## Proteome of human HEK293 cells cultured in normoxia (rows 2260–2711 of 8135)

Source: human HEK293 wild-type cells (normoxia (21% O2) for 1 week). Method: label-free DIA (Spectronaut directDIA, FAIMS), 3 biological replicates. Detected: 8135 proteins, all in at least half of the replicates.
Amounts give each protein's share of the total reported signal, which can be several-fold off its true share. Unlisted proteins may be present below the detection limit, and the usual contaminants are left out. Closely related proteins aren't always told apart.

Rank	Gene	Protein name	Amount (ppm)
2260	MPG	DNA-3-methyladenine glycosylase	53
2261	HEATR3	HEAT repeat-containing protein 3	53
2262	COX7A2L	Cytochrome c oxidase subunit 7A2-like, mitochondrial	53
2263	DDX20	Probable ATP-dependent RNA helicase DDX20	53
2264	LYN	Tyrosine-protein kinase Lyn	53
2265	CDK4	Cyclin-dependent kinase 4	53
2266	NDUFA12	NADH dehydrogenase [ubiquinone] 1 alpha subcomplex subunit 12	52
2267	TP53BP1	TP53-binding protein 1	52
2268	AGL	Glycogen debranching enzyme	52
2269	SYNE2	Nesprin-2	52
2270	HACL1	2-hydroxyacyl-CoA lyase 1	52
2271	NAXE	NAD(P)H-hydrate epimerase	52
2272	PHF3	PHD finger protein 3	52
2273	AP1S2	AP-1 complex subunit sigma-2	52
2274	GLDC	Glycine dehydrogenase (decarboxylating), mitochondrial	52
2275	USP11	Ubiquitin carboxyl-terminal hydrolase 11	52
2276	SRC	Proto-oncogene tyrosine-protein kinase Src	52
2277	WASL	Actin nucleation-promoting factor WASL	52
2278	SEC16A	Protein transport protein Sec16A	52
2279	PPP1R9B	Neurabin-2	52
2280	POLR2L	DNA-directed RNA polymerases I, II, and III subunit RPABC5	52
2281	INTS3	Integrator complex subunit 3	52
2282	COQ5	2-methoxy-6-polyprenyl-1,4-benzoquinol methylase, mitochondrial	52
2283	AKR1A1	Aldo-keto reductase family 1 member A1	52
2284	ARHGEF1	Rho guanine nucleotide exchange factor 1	52
2285	RRAGC	Ras-related GTP-binding protein C	52
2286	KIFBP	KIF-binding protein	52
2287	WDR75	WD repeat-containing protein 75	52
2288	RRP8	Ribosomal RNA-processing protein 8	51
2289	BROX	BRO1 domain-containing protein BROX	51
2290	ECD	Protein ecdysoneless homolog	51
2291	CHTOP	Chromatin target of PRMT1 protein	51
2292	DMD	Dystrophin	51
2293	POGLUT2	Protein O-glucosyltransferase 2	51
2294	LACTB2	Endoribonuclease LACTB2	51
2295	PLIN3	Perilipin-3	51
2296	KIF22	Kinesin-like protein KIF22	51
2297	RALB	Ras-related protein Ral-B	51
2298	MRRF	Ribosome-recycling factor, mitochondrial	51
2299	MRPL48	Large ribosomal subunit protein mL48	51
2300	SH3BGRL	Adapter SH3BGRL	51
2301	MFAP1	Microfibrillar-associated protein 1	51
2302	LIPA	Lysosomal acid lipase/cholesteryl ester hydrolase	51
2303	TMOD3	Tropomodulin-3	51
2304	SCAF4	SR-related and CTD-associated factor 4	51
2305	BAZ1A	Bromodomain adjacent to zinc finger domain protein 1A	51
2306	VBP1	Prefoldin subunit 3	51
2307	CA2	Carbonic anhydrase 2	51
2308	FAM210A	Protein FAM210A	51
2309	GTF3C2	General transcription factor 3C polypeptide 2	51
2310	NOL10	Nucleolar protein 10	51
2311	NDUFS4	NADH dehydrogenase [ubiquinone] iron-sulfur protein 4, mitochondrial	51
2312	SCIN	Scinderin	51
2313	COQ8A	Atypical kinase COQ8A, mitochondrial	51
2314	ILKAP	Integrin-linked kinase-associated serine/threonine phosphatase 2C	50
2315	ACO1	Cytoplasmic aconitate hydratase	50
2316	CTPS2	CTP synthase 2	50
2317	GLRX5	Glutaredoxin-related protein 5, mitochondrial	50
2318	CTBP1	C-terminal-binding protein 1	50
2319	FAM120A	Constitutive coactivator of PPAR-gamma-like protein 1	50
2320	UBR4	E3 ubiquitin-protein ligase UBR4	50
2321	ADPRS	ADP-ribosylhydrolase ARH3	50
2322	VPS4B	Vacuolar protein sorting-associated protein 4B	50
2323	UBQLN2	Ubiquilin-2	50
2324	RBFOX2	RNA binding protein fox-1 homolog 2	50
2325	TSPAN13	Tetraspanin-13	50
2326	MRPL46	Large ribosomal subunit protein mL46	50
2327	ABI1	Abl interactor 1	50
2328	CARS1	Cysteine--tRNA ligase, cytoplasmic	50
2329	CDKAL1	Threonylcarbamoyladenosine tRNA methylthiotransferase	50
2330	DOCK7	Dedicator of cytokinesis protein 7	50
2331	PPP1R10	Serine/threonine-protein phosphatase 1 regulatory subunit 10	50
2332	DNAAF5	Dynein axonemal assembly factor 5	50
2333	GRAMD1A	Protein Aster-A	50
2334	HDGFL2	Hepatoma-derived growth factor-related protein 2	50
2335	TRIO	Triple functional domain protein	50
2336	ERAP2	Endoplasmic reticulum aminopeptidase 2	50
2337	COQ7	NADPH-dependent 3-demethoxyubiquinone 3-hydroxylase, mitochondrial	50
2338	ATRAID	All-trans retinoic acid-induced differentiation factor	50
2339	SLC1A4	Neutral amino acid transporter A	50
2340	PC	Pyruvate carboxylase, mitochondrial	50
2341	TUBA4B	Tubulin-like protein alpha-4B	50
2342	QNG1	Queuosine 5'-phosphate N-glycosylase/hydrolase	49
2343	ITPR3	Inositol 1,4,5-trisphosphate-gated calcium channel ITPR3	49
2344	CTSC	Dipeptidyl peptidase 1	49
2345	IFI16	Gamma-interferon-inducible protein 16	49
2346	DYNC1LI1	Cytoplasmic dynein 1 light intermediate chain 1	49
2347	SPCS3	Signal peptidase complex subunit 3	49
2348	MRPS17	Small ribosomal subunit protein uS17m	49
2349	PFKM	ATP-dependent 6-phosphofructokinase, muscle type	49
2350	PTPA	Serine/threonine-protein phosphatase 2A activator	49
2351	CHCHD2	Coiled-coil-helix-coiled-coil-helix domain-containing protein 2	49
2352	TMX2	Thioredoxin-related transmembrane protein 2	49
2353	PDCD4	Programmed cell death protein 4	49
2354	VPS4A	Vacuolar protein sorting-associated protein 4A	49
2355	STAT3	Signal transducer and activator of transcription 3	49
2356	VPS25	Vacuolar protein-sorting-associated protein 25	49
2357	KIF21A	Kinesin-like protein KIF21A	49
2358	PEF1	Peflin	49
2359	GPAA1	GPI-anchor transamidase component GPAA1	49
2360	GCDH	Glutaryl-CoA dehydrogenase, mitochondrial	49
2361	FASTKD2	FAST kinase domain-containing protein 2, mitochondrial	49
2362	PPIL3	Peptidyl-prolyl cis-trans isomerase-like 3	49
2363	HARS2	Histidine--tRNA ligase, mitochondrial	49
2364	PEA15	Astrocytic phosphoprotein PEA-15	49
2365	LSM5	U6 snRNA-associated Sm-like protein LSm5	49
2366	UBXN4	UBX domain-containing protein 4	49
2367	GPC4	Glypican-4	49
2368	ZNF428	Zinc finger protein 428	49
2369	UBA6	Ubiquitin-like modifier-activating enzyme 6	49
2370	SKIC2	Superkiller complex protein 2	49
2371	LGALS3	Galectin-3	49
2372	SYNGR1	Synaptogyrin-1	49
2373	POLR2G	DNA-directed RNA polymerase II subunit RPB7	49
2374	GORASP2	Golgi reassembly-stacking protein 2	48
2375	SIN3A	Paired amphipathic helix protein Sin3a	48
2376	GIGYF2	GRB10-interacting GYF protein 2	48
2377	OSBPL11	Oxysterol-binding protein-related protein 11	48
2378	TMEM205	Transmembrane protein 205	48
2379	SMARCD2	SWI/SNF-related matrix-associated actin-dependent regulator of chromatin subfamily D member 2	48
2380	RABL3	Rab-like protein 3	48
2381	POGZ	Pogo transposable element with ZNF domain	48
2382	TMEM160	Transmembrane protein 160	48
2383	VPS36	Vacuolar protein-sorting-associated protein 36	48
2384	ISY1	Pre-mRNA-splicing factor ISY1 homolog	48
2385	NDUFB7	NADH dehydrogenase [ubiquinone] 1 beta subcomplex subunit 7	48
2386	TRABD	TraB domain-containing protein	48
2387	LUC7L3	Luc7-like protein 3	48
2388	GM2A	Ganglioside GM2 activator	48
2389	TMT1A	Thiol S-methyltransferase TMT1A	48
2390	UTRN	Utrophin	48
2391	ARHGEF2	Rho guanine nucleotide exchange factor 2	48
2392	BAG1	BAG family molecular chaperone regulator 1	48
2393	FAHD2A	Oxaloacetate tautomerase FAHD2A, mitochondrial	48
2394	CHRAC1	Chromatin accessibility complex protein 1	48
2395	STRN	Striatin	48
2396	PDCL3	Phosducin-like protein 3	48
2397	PHF6	PHD finger protein 6	48
2398	POLR1D	DNA-directed RNA polymerases I and III subunit RPAC2	48
2399	ERAP1	Endoplasmic reticulum aminopeptidase 1	48
2400	STRN4	Striatin-4	48
2401	PDPR	Pyruvate dehydrogenase phosphatase regulatory subunit, mitochondrial	48
2402	RAI14	Ankycorbin	48
2403	RING1	E3 ubiquitin-protein ligase RING1	48
2404	MACF1	Microtubule-actin cross-linking factor 1, isoforms 1/2/3/4/5	48
2405	PAWR	PRKC apoptosis WT1 regulator protein	48
2406	PBXIP1	Pre-B-cell leukemia transcription factor-interacting protein 1	48
2407	EHMT1	Histone-lysine N-methyltransferase EHMT1	48
2408	KIF1A	Kinesin-like protein KIF1A	47
2409	CD2BP2	CD2 antigen cytoplasmic tail-binding protein 2	47
2410	DERL1	Derlin-1	47
2411	DDX10	Probable ATP-dependent RNA helicase DDX10	47
2412	PTPN2	Tyrosine-protein phosphatase non-receptor type 2	47
2413	KIF23	Kinesin-like protein KIF23	47
2414	SCPEP1	Retinoid-inducible serine carboxypeptidase	47
2415	MYH14	Myosin-14	47
2416	CIZ1	Cip1-interacting zinc finger protein	47
2417	WIZ	Protein Wiz	47
2418	RNASEH2A	Ribonuclease H2 subunit A	47
2419	NDUFA11	NADH dehydrogenase [ubiquinone] 1 alpha subcomplex subunit 11	47
2420	MACROD1	ADP-ribose glycohydrolase MACROD1	47
2421	RFC1	Replication factor C subunit 1	47
2422	BCKDHB	2-oxoisovalerate dehydrogenase subunit beta, mitochondrial	47
2423	SEC23B	Protein transport protein Sec23B	47
2424	ACSF3	Malonate--CoA ligase ACSF3, mitochondrial	47
2425	AURKB	Aurora kinase B	47
2426	NUDT16L1	Tudor-interacting repair regulator protein	47
2427	TEX264	Testis-expressed protein 264	47
2428	OPA3	Optic atrophy 3 protein	47
2429	COX17	Cytochrome c oxidase copper chaperone	47
2430	ILK	Scaffold protein ILK	47
2431	ANKFY1	Rabankyrin-5	47
2432	TRMT112	Multifunctional methyltransferase subunit TRM112-like protein	47
2433	NUP37	Nucleoporin Nup37	47
2434	NEU1	Sialidase-1	47
2435	AGRN	Agrin	47
2436	WTAP	Pre-mRNA-splicing regulator WTAP	47
2437	PKN2	Serine/threonine-protein kinase N2	47
2438	KDM1A	Lysine-specific histone demethylase 1A	47
2439	TUBGCP2	Gamma-tubulin complex component 2	47
2440	XPO7	Exportin-7	47
2441	ALDH16A1	Aldehyde dehydrogenase family 16 member A1	46
2442	FSD1	Fibronectin type III and SPRY domain-containing protein 1	46
2443	TMX4	Thioredoxin-related transmembrane protein 4	46
2444	CUL1	Cullin-1	46
2445	EIF2B1	Translation initiation factor eIF2B subunit alpha	46
2446	TMEM65	Transmembrane protein 65	46
2447	PAK4	Serine/threonine-protein kinase PAK 4	46
2448	ELP1	Elongator complex protein 1	46
2449	SNX4	Sorting nexin-4	46
2450	INA	Alpha-internexin	46
2451	NFS1	Cysteine desulfurase	46
2452	PTP4A1	Protein tyrosine phosphatase type IVA 1	46
2453	BPTF	Nucleosome-remodeling factor subunit BPTF	46
2454	HECTD1	E3 ubiquitin-protein ligase HECTD1	46
2455	DCTN3	Dynactin subunit 3	46
2456	PIP4K2C	Phosphatidylinositol 5-phosphate 4-kinase type-2 gamma	46
2457	DDX31	ATP-dependent DNA helicase DDX31	46
2458	EMC4	ER membrane protein complex subunit 4	46
2459	MAP1S	Microtubule-associated protein 1S	46
2460	PTBP3	Polypyrimidine tract-binding protein 3	46
2461	PHF14	PHD finger protein 14	46
2462	COA7	Cytochrome c oxidase assembly factor 7	46
2463	SYNJ2BP	Synaptojanin-2-binding protein	46
2464	RRP15	RRP15-like protein	46
2465	RPP30	Ribonuclease P protein subunit p30	46
2466	TERF2IP	Telomeric repeat-binding factor 2-interacting protein 1	46
2467	WRNIP1	ATPase WRNIP1	46
2468	RAB11FIP1	Rab11 family-interacting protein 1	46
2469	MMS19	MMS19 nucleotide excision repair protein homolog	46
2470	SOAT1	Sterol O-acyltransferase 1	46
2471	GOLM1	Golgi membrane protein 1	46
2472	DIDO1	Death-inducer obliterator 1	46
2473	TIMM21	Mitochondrial import inner membrane translocase subunit Tim21	46
2474	TMEM245	Transmembrane protein 245	46
2475	SART3	Spliceosome associated factor 3, U4/U6 recycling protein	45
2476	WDR5	WD repeat-containing protein 5	45
2477	ARL6IP1	ADP-ribosylation factor-like protein 6-interacting protein 1	45
2478	STIM1	Stromal interaction molecule 1	45
2479	TIMM17B	Mitochondrial import inner membrane translocase subunit Tim17-B	45
2480	MTOR	Serine/threonine-protein kinase mTOR	45
2481	MRPS35	Small ribosomal subunit protein mS35	45
2482	ERBIN	Erbin	45
2483	CLUH	Clustered mitochondria protein homolog	45
2484	CHORDC1	Cysteine and histidine-rich domain-containing protein 1	45
2485	RARS2	Probable arginine--tRNA ligase, mitochondrial	45
2486	AP2A2	AP-2 complex subunit alpha-2	45
2487	CDK2	Cyclin-dependent kinase 2	45
2488	ABCB1	ATP-dependent translocase ABCB1	45
2489	SLC25A19	Mitochondrial thiamine pyrophosphate carrier	45
2490	PPP1R8	Nuclear inhibitor of protein phosphatase 1	45
2491	ITGA2	Integrin alpha-2	45
2492	POLE3	DNA polymerase epsilon subunit 3	45
2493	SLC30A1	Proton-coupled zinc antiporter SLC30A1	45
2494	ABCC1	Multidrug resistance-associated protein 1	45
2495	GMPPB	Mannose-1-phosphate guanylyltransferase catalytic subunit beta	45
2496	FTL	Ferritin light chain	45
2497	RHOB	Rho-related GTP-binding protein RhoB	45
2498	MRPS10	Small ribosomal subunit protein uS10m	45
2499	ARID2	AT-rich interactive domain-containing protein 2	45
2500	MTAP	S-methyl-5'-thioadenosine phosphorylase	45
2501	SF3B4	Splicing factor 3B subunit 4	45
2502	NEFM	Neurofilament medium polypeptide	45
2503	SEC23IP	SEC23-interacting protein	45
2504	IAH1	Isoamyl acetate-hydrolyzing esterase 1 homolog	45
2505	EXOC3	Exocyst complex component 3	45
2506	RSF1	Remodeling and spacing factor 1	45
2507	POLR2I	DNA-directed RNA polymerase II subunit RPB9	45
2508	WDR6	tRNA (34-2'-O)-methyltransferase regulator WDR6	45
2509	SLIT2	Slit homolog 2 protein	45
2510	CISD1	CDGSH iron-sulfur domain-containing protein 1	45
2511	PBK	Lymphokine-activated killer T-cell-originated protein kinase	45
2512	CGN	Cingulin	45
2513	GEMIN4	Gem-associated protein 4	44
2514	GATAD2A	Transcriptional repressor p66-alpha	44
2515	PAPOLA	Poly(A) polymerase alpha	44
2516	WDFY1	WD repeat and FYVE domain-containing protein 1	44
2517	ARID1B	AT-rich interactive domain-containing protein 1B	44
2518	SLC25A12	Electrogenic aspartate/glutamate antiporter SLC25A12, mitochondrial	44
2519	TJP2	Tight junction protein 2	44
2520	COPS2	COP9 signalosome complex subunit 2	44
2521	AUH	Methylglutaconyl-CoA hydratase, mitochondrial	44
2522	SCAF11	Protein SCAF11	44
2523	CCDC12	Coiled-coil domain-containing protein 12	44
2524	DCAF1	DDB1- and CUL4-associated factor 1	44
2525	EPN1	Epsin-1	44
2526	YIF1B	Protein YIF1B	44
2527	AMFR	E3 ubiquitin-protein ligase AMFR	44
2528	BRD3	Bromodomain-containing protein 3	44
2529	ACP2	Lysosomal acid phosphatase	44
2530	DDX49	Probable ATP-dependent RNA helicase DDX49	44
2531	PPM1F	Protein phosphatase 1F	44
2532	SLC39A10	Zinc transporter ZIP10	44
2533	CCNK	Cyclin-K	44
2534	NXT2	NTF2-related export protein 2	44
2535	CEP131	Centrosomal protein of 131 kDa	44
2536	MRPS21	Small ribosomal subunit protein bS21m	44
2537	PSMD9	26S proteasome non-ATPase regulatory subunit 9	44
2538	NHERF1	Na(+)/H(+) exchange regulatory cofactor NHE-RF1	44
2539	MAP1LC3B2/MAP1LC3B	Microtubule-associated protein 1 light chain 3 beta 2	44
2540	LCLAT1	Lysocardiolipin acyltransferase 1	44
2541	TLE1	Transducin-like enhancer protein 1	44
2542	DHTKD1	2-oxoadipate dehydrogenase complex component E1	44
2543	MAK16	Protein MAK16 homolog	43
2544	TPD52L2	Tumor protein D54	43
2545	ZMYM4	Zinc finger MYM-type protein 4	43
2546	ELL	RNA polymerase II elongation factor ELL	43
2547	UGDH	UDP-glucose 6-dehydrogenase	43
2548	SUN1	SUN domain-containing protein 1	43
2549	RAB3GAP2	Rab3 GTPase-activating protein non-catalytic subunit	43
2550	SVIL	Supervillin	43
2551	NUP58	Nucleoporin p58/p45	43
2552	HDHD3	Haloacid dehalogenase-like hydrolase domain-containing protein 3	43
2553	CMC2	COX assembly mitochondrial protein 2 homolog	43
2554	AATF	Protein AATF	43
2555	PUS1	Pseudouridylate synthase 1 homolog	43
2556	C2orf49	Ashwin	43
2557	TMSB10	Thymosin beta-10	43
2558	TSTD1	Thiosulfate:glutathione sulfurtransferase	43
2559	RNF40	E3 ubiquitin-protein ligase BRE1B	43
2560	RRAGA	Ras-related GTP-binding protein A	43
2561	TNPO3	Transportin-3	43
2562	DBNL	Drebrin-like protein	43
2563	CADM4	Cell adhesion molecule 4	43
2564	KIN	DNA/RNA-binding protein KIN17	43
2565	STARD3NL	STARD3 N-terminal-like protein	43
2566	SPC24	Kinetochore protein Spc24	43
2567	DTNA	Dystrobrevin alpha	43
2568	MTPAP	Poly(A) RNA polymerase, mitochondrial	43
2569	PDXP	Chronophin	43
2570	RAD23A	UV excision repair protein RAD23 homolog A	43
2571	TSNAX	Translin-associated protein X	43
2572	CNNM3	Metal transporter CNNM3	43
2573	ETFDH	Electron transfer flavoprotein-ubiquinone oxidoreductase, mitochondrial	42
2574	FDX1	Adrenodoxin, mitochondrial	42
2575	NDUFAF7	Protein arginine methyltransferase NDUFAF7, mitochondrial	42
2576	AAMP	Angio-associated migratory cell protein	42
2577	TXLNG	Gamma-taxilin	42
2578	INTS11	Integrator complex subunit 11	42
2579	CTNNAL1	Alpha-catulin	42
2580	ABCC4	ATP-binding cassette sub-family C member 4	42
2581	ERAL1	GTPase Era, mitochondrial	42
2582	MTARC2	Mitochondrial amidoxime reducing component 2	42
2583	PSMD5	26S proteasome non-ATPase regulatory subunit 5	42
2584	ZW10	Centromere/kinetochore protein zw10 homolog	42
2585	TMEM30A	Cell cycle control protein 50A	42
2586	MMGT1	ER membrane protein complex subunit 5	42
2587	ABHD14B	Putative protein-lysine deacylase ABHD14B	42
2588	MOB4	MOB-like protein phocein	42
2589	GOPC	Golgi-associated PDZ and coiled-coil motif-containing protein	42
2590	REXO4	RNA exonuclease 4	42
2591	SLFN11	Schlafen family member 11	42
2592	SEL1L	Protein sel-1 homolog 1	42
2593	LYPLA2	Acyl-protein thioesterase 2	42
2594	CDC27	Cell division cycle protein 27 homolog	42
2595	C19orf47	Uncharacterized protein C19orf47	42
2596	BCAS2	Pre-mRNA-splicing factor SPF27	42
2597	STOM	Stomatin	42
2598	SQLE	Squalene monooxygenase	42
2599	CAMK1	Calcium/calmodulin-dependent protein kinase type 1	42
2600	THEM6	Protein THEM6	42
2601	TAMM41	Phosphatidate cytidylyltransferase, mitochondrial	42
2602	CYP4X1	Cytochrome P450 4X1	42
2603	ASH2L	Set1/Ash2 histone methyltransferase complex subunit ASH2	42
2604	MAP7	Ensconsin	42
2605	IMPA1	Inositol monophosphatase 1	41
2606	NAT14	Probable N-acetyltransferase 14	41
2607	MCFD2	Multiple coagulation factor deficiency protein 2	41
2608	PPIL2	RING-type E3 ubiquitin-protein ligase PPIL2	41
2609	EARS2	Nondiscriminating glutamyl-tRNA synthetase EARS2, mitochondrial	41
2610	DHX37	Probable ATP-dependent RNA helicase DHX37	41
2611	NCAPD2	Condensin complex subunit 1	41
2612	NEDD4L	E3 ubiquitin-protein ligase NEDD4-like	41
2613	IGBP1	Immunoglobulin-binding protein 1	41
2614	GATB	Glutamyl-tRNA(Gln) amidotransferase subunit B, mitochondrial	41
2615	MPHOSPH10	U3 small nucleolar ribonucleoprotein protein MPP10	41
2616	BRK1	Protein BRICK1	41
2617	BAX	Apoptosis regulator BAX	41
2618	TCF20	Transcription factor 20	41
2619	PPP4R3A	Serine/threonine-protein phosphatase 4 regulatory subunit 3A	41
2620	UTP6	U3 small nucleolar RNA-associated protein 6 homolog	41
2621	ARMT1	Damage-control phosphatase ARMT1	41
2622	AHCTF1	Protein ELYS	41
2623	PPID	Peptidyl-prolyl cis-trans isomerase D	41
2624	UQCRQ	Cytochrome b-c1 complex subunit 8	41
2625	EFHD1	EF-hand domain-containing protein D1	41
2626	MPHOSPH8	M-phase phosphoprotein 8	41
2627	PHC2	Polyhomeotic-like protein 2	41
2628	PRKAA1	5'-AMP-activated protein kinase catalytic subunit alpha-1	41
2629	REXO2	Oligoribonuclease, mitochondrial	41
2630	ATOX1	Copper transport protein ATOX1	41
2631	RAB5A	Ras-related protein Rab-5A	41
2632	DTD1	D-aminoacyl-tRNA deacylase 1	41
2633	PSMD10	26S proteasome non-ATPase regulatory subunit 10	41
2634	MPP1	55 kDa erythrocyte membrane protein	41
2635	STK26	Serine/threonine-protein kinase 26	40
2636	MAP3K2	Mitogen-activated protein kinase kinase kinase 2	40
2637	ETHE1	Persulfide dioxygenase ETHE1, mitochondrial	40
2638	SPTBN2	Spectrin beta chain, non-erythrocytic 2	40
2639	BBS9	Protein PTHB1	40
2640	DPM3	Dolichol-phosphate mannosyltransferase subunit 3	40
2641	ANO6	Anoctamin-6	40
2642	RPF1	Ribosome production factor 1	40
2643	WASF2	Actin-binding protein WASF2	40
2644	CENPF	Centromere protein F	40
2645	MRPL14	Large ribosomal subunit protein uL14m	40
2646	NKAP	NF-kappa-B-activating protein	40
2647	PLAA	Phospholipase A-2-activating protein	40
2648	GTPBP1	GTP-binding protein 1	40
2649	TRMT1L	tRNA (guanine(27)-N(2))-dimethyltransferase	40
2650	IFT27	Intraflagellar transport protein 27 homolog	40
2651	DPAGT1	UDP-N-acetylglucosamine--dolichyl-phosphate N-acetylglucosaminephosphotransferase	40
2652	STX3	Syntaxin-3	40
2653	CLCN7	H(+)/Cl(-) exchange transporter 7	40
2654	CSK	Tyrosine-protein kinase CSK	40
2655	MPI	Mannose-6-phosphate isomerase	40
2656	PCK2	Phosphoenolpyruvate carboxykinase [GTP], mitochondrial	40
2657	BRD1	Bromodomain-containing protein 1	40
2658	CCDC137	Coiled-coil domain-containing protein 137	40
2659	BTN2A1	Butyrophilin subfamily 2 member A1	40
2660	TNFRSF10B	Tumor necrosis factor receptor superfamily member 10B	40
2661	MYO19	Unconventional myosin-XIX	40
2662	CWF19L1	CWF19-like protein 1	40
2663	DECR1	2,4-dienoyl-CoA reductase [(3E)-enoyl-CoA-producing], mitochondrial	40
2664	TMUB1	Transmembrane and ubiquitin-like domain-containing protein 1	40
2665	MARK3	MAP/microtubule affinity-regulating kinase 3	40
2666	NAA25	N-alpha-acetyltransferase 25, NatB auxiliary subunit	40
2667	MMP15	Matrix metalloproteinase-15	40
2668	VARS2	Valine--tRNA ligase, mitochondrial	40
2669	KLC4	Kinesin light chain 4	40
2670	QRSL1	Glutamyl-tRNA(Gln) amidotransferase subunit A, mitochondrial	39
2671	MFN2	Mitofusin-2	39
2672	COPS5	COP9 signalosome complex subunit 5	39
2673	HPCAL1	Hippocalcin-like protein 1	39
2674	FAH	Fumarylacetoacetase	39
2675	BAIAP2L1	BAR/IMD domain-containing adapter protein 2-like 1	39
2676	MAOA	Amine oxidase [flavin-containing] A	39
2677	HDHD2	Haloacid dehalogenase-like hydrolase domain-containing protein 2	39
2678	AASDHPPT	L-aminoadipate-semialdehyde dehydrogenase-phosphopantetheinyl transferase	39
2679	TAOK1	Serine/threonine-protein kinase TAO1	39
2680	PMVK	Phosphomevalonate kinase	39
2681	PSEN1	Presenilin-1	39
2682	MKS1	Tectonic-like complex member MKS1	39
2683	RRAS2	Ras-related protein R-Ras2	39
2684	NIF3L1	NIF3-like protein 1	39
2685	EXOC4	Exocyst complex component 4	39
2686	NOB1	RNA-binding protein NOB1	39
2687	ACSL1	Long-chain-fatty-acid--CoA ligase 1	39
2688	ABT1	Activator of basal transcription 1	39
2689	AKAP8	A-kinase anchor protein 8	39
2690	ASF1B	Histone chaperone ASF1B	39
2691	MORF4L1	Mortality factor 4-like protein 1	39
2692	TFIP11	Tuftelin-interacting protein 11	39
2693	ARID1A	AT-rich interactive domain-containing protein 1A	39
2694	CBFB	Core-binding factor subunit beta	39
2695	SEPTIN6	Septin-6	39
2696	SLC12A4	Solute carrier family 12 member 4	39
2697	PAXBP1	PAX3- and PAX7-binding protein 1	39
2698	TMED1	Transmembrane emp24 domain-containing protein 1	39
2699	OCRL	Inositol polyphosphate 5-phosphatase OCRL	39
2700	UFC1	Ubiquitin-fold modifier-conjugating enzyme 1	39
2701	TASOR	Protein TASOR	39
2702	DLG1	Disks large homolog 1	39
2703	SLC4A7	Sodium bicarbonate cotransporter 3	39
2704	LEO1	RNA polymerase-associated protein LEO1	39
2705	EED	Polycomb protein EED	38
2706	ADRM1	Proteasomal ubiquitin receptor ADRM1	38
2707	GTF3C3	General transcription factor 3C polypeptide 3	38
2708	UROD	Uroporphyrinogen decarboxylase	38
2709	PPME1	Protein phosphatase methylesterase 1	38
2710	DDI2	Protein DDI1 homolog 2	38
2711	STX4	Syntaxin-4	38